Proteins co-purifying with FLAG-tagged MRG15 versus empty vector in UV-irradiated human U2OS cells

MRG15 (MORF4L1) is a chromodomain protein of the NuA4 acetyltransferase and other chromatin complexes. It activates the methyltransferase ASH1L, which helps nucleotide excision repair find UV-induced DNA lesions in chromatin. U2OS cells expressing N-terminally FLAG-tagged wild-type MRG15 or an empty vector were UV-irradiated and harvested one hour later. Anti-FLAG immunoprecipitates were then eluted with FLAG peptide.

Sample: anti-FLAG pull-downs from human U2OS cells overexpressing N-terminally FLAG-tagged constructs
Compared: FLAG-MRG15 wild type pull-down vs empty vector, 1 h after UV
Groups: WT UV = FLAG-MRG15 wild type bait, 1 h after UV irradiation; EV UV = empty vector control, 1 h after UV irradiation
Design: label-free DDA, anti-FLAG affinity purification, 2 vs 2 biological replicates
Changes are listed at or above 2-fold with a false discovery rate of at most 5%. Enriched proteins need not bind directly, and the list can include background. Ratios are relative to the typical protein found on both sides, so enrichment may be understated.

Of 1069 proteins tested, 39 were enriched.

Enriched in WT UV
HUWE1 — 210×
DCAF8L2 — 170×
SMN1 — 86×
DDX20 — 48×
DCAF8 — 32×
UBXN7 — 19×
CDC42BPB — 16×
MAGEC1 — 12×
KPNA1 — 11×
ANP32B — 11×
ANKRD28 — 10×
KPNA3 — 9.9×
RBM3 — 9.1×
CALU — 7.8×
SUPT6H — 7.7×
PCM1 — 7.3×
PPM1G — 7×
MRPL23 — 6.9×
UBR5 — 6.7×
KPNA2 — 5.9×
CSNK2A1/CSNK2A3 — 5.7×
DDB1 — 5.6×
RPS29 — 4.3×
TAB1 — 3.7×

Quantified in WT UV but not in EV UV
MRGBP — 2/2 replicates
CARS2 — 2/2 replicates
ANP32A — 2/2 replicates
GEMIN6 — 2/2 replicates
HEXIM1 — 2/2 replicates
MRPS6 — 2/2 replicates
GATAD1 — 2/2 replicates
GEMIN2 — 2/2 replicates
DDA1 — 2/2 replicates
RBX1 — 2/2 replicates
BRD8 — 2/2 replicates
DPY30 — 2/2 replicates
MRPL18 — 2/2 replicates
ANAPC16 — 2/2 replicates
PPP1CB — 2/2 replicates

After irradiation, the MRG15 pull-down contains DDB1 together with DDA1, RBX1 and the DCAF8 substrate receptor. These are parts of cullin-4 RING ubiquitin ligases, the family that includes the DDB1-DDB2 UV-damage sensor. Known MRG15 partners MRGBP, BRD8 and GATAD1 are enriched as well, and so are the SMN complex members SMN1, DDX20, GEMIN2 and GEMIN6.